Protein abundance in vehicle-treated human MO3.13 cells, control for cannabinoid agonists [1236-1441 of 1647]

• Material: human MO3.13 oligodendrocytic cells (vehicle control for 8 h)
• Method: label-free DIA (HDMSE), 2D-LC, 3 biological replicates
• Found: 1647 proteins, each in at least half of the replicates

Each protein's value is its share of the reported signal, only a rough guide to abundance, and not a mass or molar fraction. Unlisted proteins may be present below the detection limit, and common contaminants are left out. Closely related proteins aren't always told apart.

| rank | gene | description | abundance (ppm) |
| --- | --- | --- | --- |
| 1236 | ATP1A2 | Sodium/potassium-transporting ATPase subunit alpha-2 | 78 |
| 1237 | USP7 | Ubiquitin carboxyl-terminal hydrolase 7 | 78 |
| 1238 | H1-10 | Histone H1.10 | 78 |
| 1239 | BIN1 | Myc box-dependent-interacting protein 1 | 78 |
| 1240 | CTAG1A | Cancer/testis antigen 1 | 78 |
| 1241 | ATP5MG | ATP synthase F(0) complex subunit g, mitochondrial | 78 |
| 1242 | TRIM25 | E3 ubiquitin/ISG15 ligase TRIM25 | 78 |
| 1243 | CSPG4 | Chondroitin sulfate proteoglycan 4 | 77 |
| 1244 | IDH3B | Isocitrate dehydrogenase [NAD] subunit beta, mitochondrial | 77 |
| 1245 | ATP6V1G1 | V-type proton ATPase subunit G 1 | 76 |
| 1246 | SMARCA5 | SWI/SNF-related matrix-associated actin-dependent regulator of chromatin subfamily A member 5 | 76 |
| 1247 | MYH11 | Myosin-11 | 75 |
| 1248 | TPD52 | Tumor protein D52 | 75 |
| 1249 | SRSF4 | Serine/arginine-rich splicing factor 4 | 75 |
| 1250 | SLC25A24 | Mitochondrial adenyl nucleotide antiporter SLC25A24 | 74 |
| 1251 | ARL3 | ADP-ribosylation factor-like protein 3 | 74 |
| 1252 | AIMP2 | Aminoacyl tRNA synthase complex-interacting multifunctional protein 2 | 74 |
| 1253 | RCC1 | Regulator of chromosome condensation | 74 |
| 1254 | EFHD2 | EF-hand domain-containing protein D2 | 74 |
| 1255 | ACTR3B/ACTR3C | Actin-related protein 3B | 74 |
| 1256 | UGGT1 | UDP-glucose:glycoprotein glucosyltransferase 1 | 73 |
| 1257 | MRPS31 | Small ribosomal subunit protein mS31 | 73 |
| 1258 | PBK | Lymphokine-activated killer T-cell-originated protein kinase | 73 |
| 1259 | SNX2 | Sorting nexin-2 | 72 |
| 1260 | PYM1 | Partner of Y14 and mago | 72 |
| 1261 | RNF114 | E3 ubiquitin-protein ligase RNF114 | 72 |
| 1262 | MAPK13 | Mitogen-activated protein kinase 13 | 72 |
| 1263 | ETFA | Electron transfer flavoprotein subunit alpha, mitochondrial | 72 |
| 1264 | EPB41L3 | Band 4.1-like protein 3 | 72 |
| 1265 | ANKHD1 | Ankyrin repeat and KH domain-containing protein 1 | 71 |
| 1266 | ZNF428 | Zinc finger protein 428 | 71 |
| 1267 | PDHA1 | Pyruvate dehydrogenase E1 component subunit alpha, somatic form, mitochondrial | 70 |
| 1268 | NDUFV1 | NADH dehydrogenase [ubiquinone] flavoprotein 1, mitochondrial | 70 |
| 1269 | NDUFB9 | NADH dehydrogenase [ubiquinone] 1 beta subcomplex subunit 9 | 70 |
| 1270 | COX5B | Cytochrome c oxidase subunit 5B, mitochondrial | 70 |
| 1271 | ERLIN2 | Erlin-2 | 70 |
| 1272 | ATAD3A | ATPase family AAA domain-containing protein 3A | 70 |
| 1273 | ELAC2 | Zinc phosphodiesterase ELAC protein 2 | 70 |
| 1274 | PMM2 | Phosphomannomutase 2 | 70 |
| 1275 | TTC9C | Tetratricopeptide repeat protein 9C | 69 |
| 1276 | CCDC124 | Coiled-coil domain-containing protein 124 | 69 |
| 1277 | PSME1 | Proteasome activator complex subunit 1 | 69 |
| 1278 | TXLNA | Alpha-taxilin | 68 |
| 1279 | TASOR2 | Protein TASOR 2 | 68 |
| 1280 | TBCC | Tubulin-specific chaperone C | 68 |
| 1281 | PPM1F | Protein phosphatase 1F | 68 |
| 1282 | ERLIN1 | Erlin-1 | 68 |
| 1283 | CFAP221 | Cilia- and flagella-associated protein 221 | 67 |
| 1284 | ZNF622 | Cytoplasmic 60S subunit biogenesis factor ZNF622 | 67 |
| 1285 | FILIP1 | Filamin-A-interacting protein 1 | 67 |
| 1286 | ETF1 | Eukaryotic peptide chain release factor subunit 1 | 67 |
| 1287 | GALK1 | Galactokinase | 67 |
| 1288 | KRT7 | Keratin, type II cytoskeletal 7 | 67 |
| 1289 | PIN1 | Peptidyl-prolyl cis-trans isomerase NIMA-interacting 1 | 67 |
| 1290 | GRSF1 | G-rich sequence factor 1 | 67 |
| 1291 | MIA2 | Melanoma inhibitory activity protein 2 | 66 |
| 1292 | DENND6A | Protein DENND6A | 66 |
| 1293 | RNF20 | E3 ubiquitin-protein ligase BRE1A | 66 |
| 1294 | PARP1 | Poly [ADP-ribose] polymerase 1 | 66 |
| 1295 | HELZ2 | 3'-5' exoribonuclease HELZ2 | 66 |
| 1296 | NCAM1 | Neural cell adhesion molecule 1 | 65 |
| 1297 | COL14A1 | Collagen alpha-1(XIV) chain | 65 |
| 1298 | HDAC2/HDAC1/HDAC3 | Histone deacetylase 2 | 65 |
| 1299 | BRK1 | Protein BRICK1 | 65 |
| 1300 | RIF1 | Telomere-associated protein RIF1 | 65 |
| 1301 | EPS8 | Epidermal growth factor receptor kinase substrate 8 | 65 |
| 1302 | NOP16 | Nucleolar protein 16 | 65 |
| 1303 | MED14 | Mediator of RNA polymerase II transcription subunit 14 | 65 |
| 1304 | EIF6 | Eukaryotic translation initiation factor 6 | 65 |
| 1305 | PGAM5 | Serine/threonine-protein phosphatase PGAM5, mitochondrial | 64 |
| 1306 | MORC4 | MORC family CW-type zinc finger protein 4 | 64 |
| 1307 | EIF2S2 | Eukaryotic translation initiation factor 2 subunit 2 | 64 |
| 1308 | FGF13 | Fibroblast growth factor 13 | 63 |
| 1309 | SMC2 | Structural maintenance of chromosomes protein 2 | 63 |
| 1310 | PUF60 | Poly(U)-binding-splicing factor PUF60 | 63 |
| 1311 | SMC1B | Structural maintenance of chromosomes protein 1B | 63 |
| 1312 | HDHD5 | Haloacid dehalogenase-like hydrolase domain-containing 5 | 63 |
| 1313 | HYDIN | Hydrocephalus-inducing protein homolog | 63 |
| 1314 | UTP18 | U3 small nucleolar RNA-associated protein 18 homolog | 62 |
| 1315 | TP53 | Cellular tumor antigen p53 | 62 |
| 1316 | EIF5B | Eukaryotic translation initiation factor 5B | 62 |
| 1317 | AP3B1 | AP-3 complex subunit beta-1 | 62 |
| 1318 | RPL14 | Large ribosomal subunit protein eL14 | 61 |
| 1319 | PPP1R12A | Protein phosphatase 1 regulatory subunit 12A | 61 |
| 1320 | BDH2 | Dehydrogenase/reductase SDR family member 6 | 61 |
| 1321 | HDGFL1 | Hepatoma-derived growth factor-like protein 1 | 61 |
| 1322 | CBX3 | Chromobox protein homolog 3 | 61 |
| 1323 | DPYSL5 | Dihydropyrimidinase-related protein 5 | 61 |
| 1324 | TSN | Translin | 60 |
| 1325 | KIF6 | Kinesin-like protein KIF6 | 60 |
| 1326 | BIRC6 | Dual E2 ubiquitin-conjugating enzyme/E3 ubiquitin-protein ligase BIRC6 | 60 |
| 1327 | GTF2F1 | General transcription factor IIF subunit 1 | 60 |
| 1328 | YTHDF1 | YTH domain-containing family protein 1 | 60 |
| 1329 | BOP1 | Ribosome biogenesis protein BOP1 | 60 |
| 1330 | DNHD1 | Dynein heavy chain domain-containing protein 1 | 60 |
| 1331 | USP26 | Ubiquitin carboxyl-terminal hydrolase 26 | 60 |
| 1332 | PSMC5 | 26S proteasome regulatory subunit 8 | 59 |
| 1333 | ABCA8 | ABC-type organic anion transporter ABCA8 | 59 |
| 1334 | CFAP74 | Cilia- and flagella-associated protein 74 | 59 |
| 1335 | GSTK1 | Glutathione S-transferase kappa 1 | 59 |
| 1336 | PURB/PURA/SLC32A1/… | Transcriptional regulator protein Pur-beta | 58 |
| 1337 | ISYNA1 | Inositol-3-phosphate synthase 1 | 58 |
| 1338 | CSTF1 | Cleavage stimulation factor subunit 1 | 58 |
| 1339 | CCDC18 | Coiled-coil domain-containing protein 18 | 58 |
| 1340 | ALDH1B1 | Aldehyde dehydrogenase X, mitochondrial | 58 |
| 1341 | C1orf122 | Uncharacterized protein C1orf122 | 57 |
| 1342 | DAXX | Death domain-associated protein 6 | 57 |
| 1343 | RBM4/RBM4B | RNA-binding protein 4 | 57 |
| 1344 | PRXL2A | Peroxiredoxin-like 2A | 57 |
| 1345 | FDFT1 | Squalene synthase | 57 |
| 1346 | MRPL15 | Large ribosomal subunit protein uL15m | 57 |
| 1347 | MTHFD2 | Bifunctional methylenetetrahydrofolate dehydrogenase/cyclohydrolase, mitochondrial | 57 |
| 1348 | ACIN1 | Apoptotic chromatin condensation inducer in the nucleus | 56 |
| 1349 | PRPF31 | U4/U6 small nuclear ribonucleoprotein Prp31 | 56 |
| 1350 | RO60 | RNA-binding protein RO60 | 56 |
| 1351 | PC | Pyruvate carboxylase, mitochondrial | 56 |
| 1352 | LRRFIP2 | Leucine-rich repeat flightless-interacting protein 2 | 56 |
| 1353 | C10orf67 | Uncharacterized protein C10orf67, mitochondrial | 56 |
| 1354 | PLBD1 | Phospholipase B-like 1 | 56 |
| 1355 | PRDM15 | PR domain zinc finger protein 15 | 55 |
| 1356 | SUMF2 | Inactive C-alpha-formylglycine-generating enzyme 2 | 55 |
| 1357 | ACTBL2 | Beta-actin-like protein 2 | 55 |
| 1358 | ZC3H14 | Zinc finger CCCH domain-containing protein 14 | 55 |
| 1359 | GLUD2 | Glutamate dehydrogenase 2, mitochondrial | 55 |
| 1360 | COL4A1 | Collagen alpha-1(IV) chain | 55 |
| 1361 | SMC4 | Structural maintenance of chromosomes protein 4 | 54 |
| 1362 | PRMT5 | Protein arginine N-methyltransferase 5 | 54 |
| 1363 | NIPSNAP1 | Protein NipSnap homolog 1 | 54 |
| 1364 | HIBCH | 3-hydroxyisobutyryl-CoA hydrolase, mitochondrial | 54 |
| 1365 | PRSS54 | Inactive serine protease 54 | 53 |
| 1366 | MAPKAPK5 | MAP kinase-activated protein kinase 5 | 53 |
| 1367 | PUS7 | Pseudouridylate synthase 7 homolog | 52 |
| 1368 | JAKMIP3 | Janus kinase and microtubule-interacting protein 3 | 52 |
| 1369 | HSPA1L | Heat shock 70 kDa protein 1-like | 52 |
| 1370 | PRKRA | Interferon-inducible double-stranded RNA-dependent protein kinase activator A | 52 |
| 1371 | XIRP1 | Xin actin-binding repeat-containing protein 1 | 52 |
| 1372 | CIAO1 | Probable cytosolic iron-sulfur protein assembly protein CIAO1 | 52 |
| 1373 | RBM25 | RNA-binding protein 25 | 51 |
| 1374 | CCT6B | T-complex protein 1 subunit zeta-2 | 51 |
| 1375 | LSM7 | U6 snRNA-associated Sm-like protein LSm7 | 51 |
| 1376 | TRANK1 | TPR and ankyrin repeat-containing protein 1 | 51 |
| 1377 | ARMT1 | Damage-control phosphatase ARMT1 | 50 |
| 1378 | PSMB3 | Proteasome subunit beta type-3 | 50 |
| 1379 | TUBAL3 | Tubulin alpha chain-like 3 | 50 |
| 1380 | RPL13AP3 | Putative ribosomal protein uL13-like | 50 |
| 1381 | PMPCB | Mitochondrial-processing peptidase subunit beta | 50 |
| 1382 | CEP164 | Centrosomal protein of 164 kDa | 50 |
| 1383 | RPL3L | Ribosomal protein uL3-like | 50 |
| 1384 | RANBP2 | E3 SUMO-protein ligase RanBP2 | 50 |
| 1385 | YBX2 | Y-box-binding protein 2 | 50 |
| 1386 | PACSIN2 | Protein kinase C and casein kinase substrate in neurons protein 2 | 48 |
| 1387 | VAT1 | Synaptic vesicle membrane protein VAT-1 homolog | 48 |
| 1388 | EIF2S3B | Eukaryotic translation initiation factor 2 subunit 3B | 48 |
| 1389 | ARF4/TRIM23/ARL4A/… | ADP-ribosylation factor 4 | 48 |
| 1390 | NSD2 | Histone-lysine N-methyltransferase NSD2 | 48 |
| 1391 | TPD52L2 | Tumor protein D54 | 48 |
| 1392 | EML5 | Echinoderm microtubule-associated protein-like 5 | 48 |
| 1393 | RANBP17 | Ran-binding protein 17 | 48 |
| 1394 | ATP1A1 | Sodium/potassium-transporting ATPase subunit alpha-1 | 48 |
| 1395 | MYL4 | Myosin light chain 4 | 48 |
| 1396 | PSMD9 | 26S proteasome non-ATPase regulatory subunit 9 | 47 |
| 1397 | MME | Neprilysin | 47 |
| 1398 | GOLGB1/CCDC148 | Golgin subfamily B member 1 | 47 |
| 1399 | VARS1 | Valine--tRNA ligase | 46 |
| 1400 | CDK3 | Cyclin-dependent kinase 3 | 46 |
| 1401 | ZNF92 | Zinc finger protein 92 | 46 |
| 1402 | CHMP4B | Charged multivesicular body protein 4b | 46 |
| 1403 | CAPZA1 | F-actin-capping protein subunit alpha-1 | 45 |
| 1404 | HCLS1 | Hematopoietic lineage cell-specific protein | 45 |
| 1405 | TBL1XR1 | F-box-like/WD repeat-containing protein TBL1XR1 | 45 |
| 1406 | CSTB | Cystatin-B | 45 |
| 1407 | CRYZ | Quinone oxidoreductase | 44 |
| 1408 | TRAPPC10 | Trafficking protein particle complex subunit 10 | 44 |
| 1409 | PRPF6/CHD8 | Pre-mRNA-processing factor 6 | 44 |
| 1410 | ERO1A | ERO1-like protein alpha | 43 |
| 1411 | ACTR1A/ACTR1B | Alpha-centractin | 43 |
| 1412 | VAPA | Vesicle-associated membrane protein-associated protein A | 43 |
| 1413 | SPAG7 | Sperm-associated antigen 7 | 42 |
| 1414 | SMG1 | Serine/threonine-protein kinase SMG1 | 42 |
| 1415 | ATP2B4 | Plasma membrane calcium-transporting ATPase 4 | 42 |
| 1416 | TPX2 | Targeting protein for Xklp2 | 42 |
| 1417 | TCERG1 | Transcription elongation regulator 1 | 41 |
| 1418 | NOP53 | Ribosome biogenesis protein NOP53 | 41 |
| 1419 | LIMS1/LIMS2 | LIM and senescent cell antigen-like-containing domain protein 1 | 40 |
| 1420 | AKAP6 | A-kinase anchor protein 6 | 40 |
| 1421 | RCC1L | RCC1-like G exchanging factor-like protein | 40 |
| 1422 | COG4 | Conserved oligomeric Golgi complex subunit 4 | 40 |
| 1423 | CDK4 | Cyclin-dependent kinase 4 | 40 |
| 1424 | CFDP1 | Craniofacial development protein 1 | 40 |
| 1425 | SRSF3 | Serine/arginine-rich splicing factor 3 | 40 |
| 1426 | VPS29 | Vacuolar protein sorting-associated protein 29 | 40 |
| 1427 | CYB5R3 | NADH-cytochrome b5 reductase 3 | 40 |
| 1428 | RPL37 | Large ribosomal subunit protein eL37 | 39 |
| 1429 | DYNC1I2 | Cytoplasmic dynein 1 intermediate chain 2 | 39 |
| 1430 | ATXN10 | Ataxin-10 | 39 |
| 1431 | RALY | RNA-binding protein Raly | 39 |
| 1432 | YWHAH | 14-3-3 protein eta | 38 |
| 1433 | INF2 | Inverted formin-2 | 38 |
| 1434 | WDR18 | WD repeat-containing protein 18 | 37 |
| 1435 | RBM17 | Splicing factor 45 | 37 |
| 1436 | EHD3 | EH domain-containing protein 3 | 37 |
| 1437 | ATM | Serine-protein kinase ATM | 37 |
| 1438 | ZC3HAV1L | Zinc finger CCCH-type antiviral protein 1-like | 36 |
| 1439 | LSM8 | U6 snRNA-associated Sm-like protein LSm8 | 36 |
| 1440 | COIL | Coilin | 36 |
| 1441 | DMAP1 | DNA methyltransferase 1-associated protein 1 | 36 |